Proteins from mouse CD4+ T cells captured by PI(3,4,5)P3 beads compared with lipid-free control beads

Lysates of mouse CD4+ T cells were incubated with beads carrying phosphatidylinositol 3,4,5-trisphosphate (PIP3) or with control beads without lipid. The bound proteins were identified by label-free mass spectrometry. PIP3 is made at the plasma membrane by PI3-kinase after antigen-receptor and costimulatory signalling, and it recruits proteins with pleckstrin-homology (PH) and related lipid-binding domains. Because this is an affinity capture, the list includes direct lipid binders and the proteins that come down with them.

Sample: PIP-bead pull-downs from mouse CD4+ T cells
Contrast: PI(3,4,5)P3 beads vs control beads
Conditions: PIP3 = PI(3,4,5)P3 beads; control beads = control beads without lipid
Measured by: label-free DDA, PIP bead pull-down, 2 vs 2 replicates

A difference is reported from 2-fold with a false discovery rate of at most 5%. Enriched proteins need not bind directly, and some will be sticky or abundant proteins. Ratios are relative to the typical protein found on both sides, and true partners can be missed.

Of 109 proteins compared, 17 were enriched.

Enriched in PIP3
F-actin-capping protein subunit alpha-2 (Capza2) [P47754]: 21-fold, 2/2 agree; Unconventional myosin-Ic (Myo1c) [Q9WTI7]: 20-fold, 2/2 agree; Unconventional myosin-XVIIIa (Myo18a) [Q9JMH9]: 15-fold, 2/2 agree; Unconventional myosin-Ie (Myo1e) [E9Q634]: 14-fold, 2/2 agree; Calmodulin-3 (Calm3) [P0DP28]: 13-fold, 2/2 agree; Actin, cytoplasmic 1 (Actb) [P60710]: 12-fold, 2/2 agree; Tropomodulin-3 (Tmod3) [Q9JHJ0]: 10-fold, 2/2 agree; Unconventional myosin-Ig (Myo1g) [Q5SUA5]: 8.4-fold, 2/2 agree; F-actin-capping protein subunit beta (Capzb) [P47757]: 5.9-fold, 2/2 agree; F-actin-capping protein subunit alpha-1 (Capza1) [P47753]: 5-fold, 2/2 agree; Histone H1.5 (H1-5) [P43276]: 2.7-fold, 2/2 agree; Myosin-9 (Myh9) [Q8VDD5]: 2.7-fold, 2/2 agree; Histone H1.2 (H1-2) [P15864]: 2.5-fold, 2/2 agree; Myosin regulatory light chain 12B (Myl12b) [Q3THE2]: 2.3-fold, 2/2 agree.

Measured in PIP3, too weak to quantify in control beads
Tyrosine-protein kinase BTK (Btk) [P35991]: 2/2 replicates; Ras GTPase-activating protein 3 (Rasa3) [Q60790]: 2/2 replicates; Pleckstrin homology domain-containing family A member 2 (Plekha2) [Q9ERS5]: 2/2 replicates.

Classic PIP3 readers stand out: the PH-domain kinase Btk and the Ras GAP Rasa3 were detected only on the PIP3 beads. The class I myosins Myo1c, Myo1e and Myo1g, whose tails bind phosphoinositides, are strongly enriched, and calmodulin, their light chain, is enriched with them. Actin, capping protein and tropomodulin probably came down indirectly through these motors rather than by binding the lipid themselves.